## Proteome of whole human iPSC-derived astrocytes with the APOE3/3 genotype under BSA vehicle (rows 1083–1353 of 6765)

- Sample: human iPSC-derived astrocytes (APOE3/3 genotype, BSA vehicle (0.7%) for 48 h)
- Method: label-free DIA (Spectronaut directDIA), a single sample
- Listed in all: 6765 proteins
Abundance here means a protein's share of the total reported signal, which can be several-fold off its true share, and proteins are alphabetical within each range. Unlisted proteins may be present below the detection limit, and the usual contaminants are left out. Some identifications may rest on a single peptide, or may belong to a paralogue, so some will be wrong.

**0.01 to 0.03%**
- ABCB6
- ABHD16A
- ABHD6
- ACIN1
- ACOT7
- ACOT8
- ADCY9
- ADPGK
- AK4
- AKR1B1
- AKR7A2
- ALYREF
- ANXA11
- AP1B1
- APEX1
- APP
- APRT
- ARGLU1
- ARPC3
- ARSB
- ATIC
- ATP11C
- ATP5F1D
- ATP5MK
- ATP5PD
- ATP6V1A
- BAG3
- BCAP31
- BCL2L13
- BZW1
- CALM1/CALM2/CALM3
- CAPN1
- CBR1
- CDIPT
- CHCHD3
- CHPT1
- CISD2
- CMPK1
- CMTM3
- COL4A2
- COMT
- COPB1
- CORO2B
- CRAT
- CRTC1
- CTNNA1
- CTSL
- DAP3
- DAPK1
- DARS2
- DCAKD
- DCBLD2
- DDX21
- DDX39B
- DECR2
- DHRS4
- DNM2
- DSTN
- DTYMK
- EBP
- ECE1
- ECI2
- EDIL3
- EEF1B2
- EIF2S1
- EIF2S2
- EIF2S3
- EIF3D
- EIF3E
- EIF4G1
- EMILIN2
- ENO2
- ENPP1
- ERAP2
- ERBIN
- ERGIC2
- ERGIC3
- ERLIN1
- FAHD1
- FASN
- FKBP3
- FKBP4
- FNDC3A
- FNDC3B
- FUCA2
- FXN
- FXR2
- G3BP1
- GALNT7
- GBE1
- GCDH
- GOLGA7
- GPAT3
- GPD2
- GTPBP4
- GUSB
- GYS1
- HDLBP
- HMCN1
- HMGA2
- HNRNPA0
- HNRNPUL1
- HSP90AB3P
- HTRA3
- ICMT
- IMP3
- ITGB4
- KARS1
- KCTD12
- KHSRP
- KIF5B
- KPNA3
- LAMA5
- LAMTOR2
- LARP1B
- LAS1L
- LCLAT1
- LGMN
- LIN7C
- LNPK
- LRWD1
- MCAM
- MED19
- MED24
- MICAL3
- MICOS13
- MPZL1
- MRPL11
- MRPL17
- MRPL3
- MRPL45
- MRPS17
- MRPS31
- MTHFD1
- MYH15
- NAMPT
- NAP1L4
- NAPA
- NAT14
- NCEH1
- NDUFAF4
- NDUFS2
- NDUFV1
- NFS1
- NHP2
- NIBAN1
- NOL9
- NPLOC4
- NUAK1
- NUMA1
- NUP133
- NUP205
- NUP43
- OCIAD1
- OSBPL8
- OSGEPL1
- OVCA2
- PARP4
- PC
- PCBP2
- PCCA
- PDCL
- PDLIM4
- PFN2
- PGAM5
- PGM1
- PGM5
- PHB1
- PHIP
- PICALM
- PITRM1
- PNO1
- POLDIP3
- PPP2R1B
- PRKAR2A
- PRP4K
- PRPF3
- PRPF6
- PSMA5
- PSMC4
- PTCD3
- PTPDC1
- PTPMT1
- PTRH2
- QKI
- QPCTL
- RAB3D
- RALA
- RALB
- RALGAPA2
- RAP2A
- RAP2C
- RARS1
- RBBP5
- RBM39
- RMDN1
- RO60
- ROR1
- RPL29
- RPL38
- RPLP2
- SARS1
- SCAMP3
- SCAMP4
- SCARF2
- SEC23A
- SEC31A
- SEC61A1
- SEC62
- SEMA5A
- SERBP1
- SET
- SLC12A9
- SLC16A1
- SLC16A3
- SLC17A5
- SLC25A22
- SLC25A24
- SLC25A25
- SLC29A1
- SLC30A7
- SLC30A9
- SLC35B2
- SLC3A2
- SLC44A1
- SLC66A3
- SMDT1
- SNRPA
- SNRPD1
- SPARC
- SPCS1
- SPIRE1
- SPRYD4
- SRP14
- SSR3
- STAT1
- SUB1
- SUN1
- SUPT16H
- TCIRG1
- TFAM
- TFRC
- TGFBRAP1
- THOC2
- TIMM44
- TM9SF3
- TMEM106B
- TMEM205
- TMPO
- TMPRSS11F
- TOMM40
- TPBG
- TPP2
- TRA2A
- TST
- TTC7B
- TUBA1C
- TUBA4A
- TUSC3
- TXN
- UBA2
- UBE2F
- UGDH
- UQCRQ
- USP14
- USP39
- VAMP2
- WDR18
- ZBBX
- ZMPSTE24
- ZYX